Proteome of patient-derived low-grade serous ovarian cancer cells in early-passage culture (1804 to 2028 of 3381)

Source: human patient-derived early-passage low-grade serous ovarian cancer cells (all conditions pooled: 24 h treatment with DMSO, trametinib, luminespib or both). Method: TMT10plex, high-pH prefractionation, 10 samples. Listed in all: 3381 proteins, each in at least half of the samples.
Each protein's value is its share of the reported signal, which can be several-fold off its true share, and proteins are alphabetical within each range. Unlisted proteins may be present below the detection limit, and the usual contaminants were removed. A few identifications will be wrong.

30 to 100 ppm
Gene,Protein
AASDHPPT,L-aminoadipate-semialdehyde dehydrogenase-phosphopantetheinyl transferase
ABHD10,"Palmitoyl-protein thioesterase ABHD10, mitochondrial"
ACTR10,Actin-related protein 10
ACTR1A,Alpha-centractin
ACY1,Aminoacylase-1
AHCYL1,S-adenosylhomocysteine hydrolase-like protein 1
AKAP8,A-kinase anchor protein 8
ALG5,Dolichyl-phosphate beta-glucosyltransferase
ANAPC5,Anaphase-promoting complex subunit 5
ANO10,Anoctamin-10
ARFGAP1,ADP-ribosylation factor GTPase-activating protein 1
ARHGAP5,Rho GTPase-activating protein 5
ARL6IP4,ADP-ribosylation factor-like protein 6-interacting protein 4
ARL6IP5,PRA1 family protein 3
ARMC6,Armadillo repeat-containing protein 6
ARRB1,Beta-arrestin-1
ASAP1,"Arf-GAP with SH3 domain, ANK repeat and PH domain-containing protein 1"
ATE1,Arginyl-tRNA--protein transferase 1
ATP11B,Phospholipid-transporting ATPase IF
ATP1B1,Sodium/potassium-transporting ATPase subunit beta-1
ATP6V0A1,V-type proton ATPase 116 kDa subunit a 1
BABAM2,BRISC and BRCA1-A complex member 2
BCKDHA,"2-oxoisovalerate dehydrogenase subunit alpha, mitochondrial"
BCKDHB,"2-oxoisovalerate dehydrogenase subunit beta, mitochondrial"
BLMH,Bleomycin hydrolase
CA8,Carbonic anhydrase-related protein
CAMSAP2,Calmodulin-regulated spectrin-associated protein 2
CASK,Peripheral plasma membrane protein CASK
CCDC9,Coiled-coil domain-containing protein 9
CCNH,Cyclin-H
CD151,CD151 antigen
CD47,Leukocyte surface antigen CD47
CDK12,Cyclin-dependent kinase 12
CEPT1,Choline/ethanolaminephosphotransferase 1
CFL2,Cofilin-2
CGN,Cingulin
CHD7,Chromodomain-helicase-DNA-binding protein 7
CHM,Rab proteins geranylgeranyltransferase component A 1
CIRBP,Cold-inducible RNA-binding protein
CLPB,Mitochondrial disaggregase
CNNM4,Metal transporter CNNM4
COG1,Conserved oligomeric Golgi complex subunit 1
COG3,Conserved oligomeric Golgi complex subunit 3
COG8,Conserved oligomeric Golgi complex subunit 8
COIL,Coilin
COPS2,COP9 signalosome complex subunit 2
COPS6,COP9 signalosome complex subunit 6
CRNKL1,Crooked neck-like protein 1
CRYBG2,Beta/gamma crystallin domain-containing protein 2
CSTF1,Cleavage stimulation factor subunit 1
CTSA,Lysosomal protective protein
CUTA,Protein CutA
DAZAP1,DAZ-associated protein 1
DBT,"Lipoamide acyltransferase component of branched-chain alpha-keto acid dehydrogenase complex, mitochondrial"
DHRS7B,Dehydrogenase/reductase SDR family member 7B
DHX29,ATP-dependent RNA helicase DHX29
DNAJB4,DnaJ homolog subfamily B member 4
DNAJC3,DnaJ homolog subfamily C member 3
DOCK6,Dedicator of cytokinesis protein 6
DPP4,Dipeptidyl peptidase 4
EIF2B4,Translation initiation factor eIF2B subunit delta
ELMO3,Engulfment and cell motility protein 3
ENDOD1,Endonuclease domain-containing 1 protein
EXOSC2,Exosome complex component RRP4
EXOSC4,Exosome complex component RRP41
FAM3C,Protein FAM3C
FANCD2,Fanconi anemia group D2 protein
FASTKD5,"FAST kinase domain-containing protein 5, mitochondrial"
FERMT1,Fermitin family homolog 1
FKBP8,Peptidyl-prolyl cis-trans isomerase FKBP8
FNDC3A,Fibronectin type-III domain-containing protein 3A
FNTB,Protein farnesyltransferase subunit beta
FPGS,"Folylpolyglutamate synthase, mitochondrial"
FRG1,Protein FRG1
FUCA1,Tissue alpha-L-fucosidase
FUT8,"Alpha-(1,6)-fucosyltransferase"
GBP2,Guanylate-binding protein 2
GCDH,"Glutaryl-CoA dehydrogenase, mitochondrial"
GCG,Pro-glucagon
GGH,Gamma-glutamyl hydrolase
GLYR1,Cytokine-like nuclear factor N-PAC
GNA11,Guanine nucleotide-binding protein subunit alpha-11
GNPNAT1,Glucosamine 6-phosphate N-acetyltransferase
GOLGA2,Golgin subfamily A member 2
GPAT3,Glycerol-3-phosphate acyltransferase 3
GRB2,Growth factor receptor-bound protein 2
GSDME,Gasdermin-E
GSTCD,Glutathione S-transferase C-terminal domain-containing protein
GSTT1,Glutathione S-transferase theta-1
GTF2I,General transcription factor II-I
HCFC1,Host cell factor 1
HEATR3,HEAT repeat-containing protein 3
HS2ST1,Heparan sulfate 2-O-sulfotransferase 1
HSD17B10,3-hydroxyacyl-CoA dehydrogenase type-2
HSD17B7,3-keto-steroid reductase/17-beta-hydroxysteroid dehydrogenase 7
HSPB1,Heat shock protein beta-1
IDH3B,"Isocitrate dehydrogenase [NAD] subunit beta, mitochondrial"
ISYNA1,Inositol-3-phosphate synthase 1
KDSR,3-ketodihydrosphingosine reductase
KIF23,Kinesin-like protein KIF23
KYAT1,Kynurenine--oxoglutarate transaminase 1
LAMP1,Lysosome-associated membrane glycoprotein 1
LAP3,Cytosol aminopeptidase
LARS2,"Leucine--tRNA ligase, mitochondrial"
LDLR,Low-density lipoprotein receptor
LMF2,Lipase maturation factor 2
LRATD2,Protein LRATD2
MAPKAPK3,MAP kinase-activated protein kinase 3
MAVS,Mitochondrial antiviral-signaling protein
MED14,Mediator of RNA polymerase II transcription subunit 14
MED24,Mediator of RNA polymerase II transcription subunit 24
MELTF,Melanotransferrin
MICAL1,[F-actin]-monooxygenase MICAL1
MICU1,"Calcium uptake protein 1, mitochondrial"
MIPEP,Mitochondrial intermediate peptidase
MKLN1,Muskelin
MRTO4,mRNA turnover protein 4 homolog
MTCH1,Mitochondrial carrier homolog 1
MTMR14,"Phosphatidylinositol-3,5-bisphosphate 3-phosphatase MTMR14"
MTPN,Myotrophin
MYO10,Unconventional myosin-X
MYO19,Unconventional myosin-XIX
NBN,Nibrin
NCAPH,Condensin complex subunit 2
NCOA5,Nuclear receptor coactivator 5
NDUFA11,NADH dehydrogenase [ubiquinone] 1 alpha subcomplex subunit 11
NFKB1,Nuclear factor NF-kappa-B p105 subunit
NMES1,Normal mucosa of esophagus-specific gene 1 protein
NOP14,Nucleolar protein 14
NOP2,28S rRNA (cytosine(4447)-C(5))-methyltransferase
NOP9,Nucleolar protein 9
ODR4,Protein odr-4 homolog
OPHN1,Oligophrenin-1
PACSIN2,Protein kinase C and casein kinase substrate in neurons protein 2
PARP9,Protein mono-ADP-ribosyltransferase PARP9
PDE1C,"Dual specificity calcium/calmodulin-dependent 3',5'-cyclic nucleotide phosphodiesterase 1C"
PHKB,Phosphorylase b kinase regulatory subunit beta
PITHD1,PITH domain-containing protein 1
PITRM1,"Presequence protease, mitochondrial"
PMPCB,Mitochondrial-processing peptidase subunit beta
POLA1,DNA polymerase alpha catalytic subunit
POLD2,DNA polymerase delta subunit 2
PPM1F,Protein phosphatase 1F
PSMA3,Proteasome subunit alpha type-3
PSMC6,26S proteasome regulatory subunit 10B
PSMG3,Proteasome assembly chaperone 3
PTPN1,Tyrosine-protein phosphatase non-receptor type 1
PTPN12,Tyrosine-protein phosphatase non-receptor type 12
PTPRE,Receptor-type tyrosine-protein phosphatase epsilon
QDPR,Dihydropteridine reductase
QTRT1,Queuine tRNA-ribosyltransferase catalytic subunit 1
RAB35,Ras-related protein Rab-35
RBBP6,E3 ubiquitin-protein ligase RBBP6
RBBP7,Histone-binding protein RBBP7
RCL1,RNA 3'-terminal phosphate cyclase-like protein
RCN2,Reticulocalbin-2
RDH10,Retinol dehydrogenase 10
RFC1,Replication factor C subunit 1
RHOF,Rho-related GTP-binding protein RhoF
RICTOR,Rapamycin-insensitive companion of mTOR
RIPK2,Receptor-interacting serine/threonine-protein kinase 2
RMDN3,Regulator of microtubule dynamics protein 3
RNF20,E3 ubiquitin-protein ligase BRE1A
RP2,Protein XRP2
RPL22,Large ribosomal subunit protein eL22
RPL28,Large ribosomal subunit protein eL28
RPL36,Large ribosomal subunit protein eL36
RPP30,Ribonuclease P protein subunit p30
RPS13,Small ribosomal subunit protein uS15
RPS9,Small ribosomal subunit protein uS4
RPTOR,Regulatory-associated protein of mTOR
RRP9,U3 small nucleolar RNA-interacting protein 2
S100A11,Protein S100-A11
SAE1,SUMO-activating enzyme subunit 1
SAR1B,Small COPII coat GTPase SAR1B
SCAF1,"Splicing factor, arginine/serine-rich 19"
SCAF11,Protein SCAF11
SEC14L2/SEC14L3,SEC14-like protein 2
SEC61G,Protein transport protein Sec61 subunit gamma
SETX,Probable helicase senataxin
SF3A3,Splicing factor 3A subunit 3
SFXN2,Sideroflexin-2
SLC25A40,Mitochondrial glutathione transporter SLC25A40
SNRPE,Small nuclear ribonucleoprotein E
SNX1,Sorting nexin-1
SNX17,Sorting nexin-17
SRSF6,Serine/arginine-rich splicing factor 6
STAG1,Cohesin subunit SA-1
STBD1,Starch-binding domain-containing protein 1
STEAP3,Metalloreductase STEAP3
STIM1,Stromal interaction molecule 1
STXBP1,Syntaxin-binding protein 1
SUPV3L1,"ATP-dependent RNA helicase SUPV3L1, mitochondrial"
TAGLN2,Transgelin-2
TANC1,Protein TANC1
TAOK1,Serine/threonine-protein kinase TAO1
TAP2,Antigen peptide transporter 2
TBC1D24,TBC1 domain family member 24
TFB1M,"Dimethyladenosine transferase 1, mitochondrial"
THEM6,Protein THEM6
TIMM17A,Mitochondrial import inner membrane translocase subunit Tim17-A
TMCO1,Calcium load-activated calcium channel
TMX2,Thioredoxin-related transmembrane protein 2
TPMT,Thiopurine S-methyltransferase
TRIP10,Cdc42-interacting protein 4
TRMU,Mitochondrial tRNA-specific 2-thiouridylase 1
TTI1,TELO2-interacting protein 1 homolog
TUT7,Terminal uridylyltransferase 7
UBR1,E3 ubiquitin-protein ligase UBR1
UTP3,Something about silencing protein 10
VCPIP1,Deubiquitinating protein VCPIP1
VIPAS39,Spermatogenesis-defective protein 39 homolog
VIRMA,Protein virilizer homolog
VKORC1L1,Vitamin K epoxide reductase complex subunit 1-like protein 1
VPS50,Syndetin
VPS51,Vacuolar protein sorting-associated protein 51 homolog
VPS8,Vacuolar protein sorting-associated protein 8 homolog
WDR33,pre-mRNA 3' end processing protein WDR33
WDR44,WD repeat-containing protein 44
YIPF3,Protein YIPF3
ZC3H4,Zinc finger CCCH domain-containing protein 4
ZDHHC13,Palmitoyltransferase ZDHHC13
ZDHHC5,Palmitoyltransferase ZDHHC5
ZNF598,E3 ubiquitin-protein ligase ZNF598
ZW10,Centromere/kinetochore protein zw10 homolog